## TMSB10 (Thymosin beta-10), Sus scrofa [P21753]

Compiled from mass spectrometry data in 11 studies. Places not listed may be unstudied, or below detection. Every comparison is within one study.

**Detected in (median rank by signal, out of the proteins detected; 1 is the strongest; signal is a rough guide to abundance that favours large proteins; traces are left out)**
  monocyte-derived macrophages (Sus scrofa with Suid alphaherpesvirus 1)  no. 8 of 200 (1 study)
  pancreatic ductal organoids  no. 57 of 8300 (1 study)
  monocyte-derived macrophages  no. 10 of 170 (1 study)
  monocyte-derived macrophages (Sus scrofa with African swine fever virus)  no. 17 of 270 (1 study)
  muscle satellite cells  no. 57 of 2700 (1 study)
  airway leukocytes  no. 73 of 2400 (1 study)
  longissimus dorsi muscle  no. 330 of 5100 (1 study)
  lung  no. 220 of 2400 (1 study)
  maxillary alveolar bone  no. 210 of 430 (1 study)
  mandibular alveolar bone  no. 250 of 400 (1 study)
  adenohypophysis  no. 710 of 2600 (1 study)
  glomerulus  no. 520 of 1400 (1 study)
  pancreas  no. 1300 of 6500 (2 studies, 700 to 1800)
  cerebral cortex  no. 3100 of 4600 (1 study)

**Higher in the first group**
  GHR knockout vs wild type — adenohypophysis of 6-month-old pigs — 1.7× (n=4)

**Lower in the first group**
  6 months vs 0 months old, large-body Lijiang pigs — longissimus dorsi muscle of large-body Lijiang pigs — 1.8× (n=3)
  6 months vs 0 months old, small-body Lijiang pigs — longissimus dorsi muscle of small-body Lijiang pigs — 2× (n=3)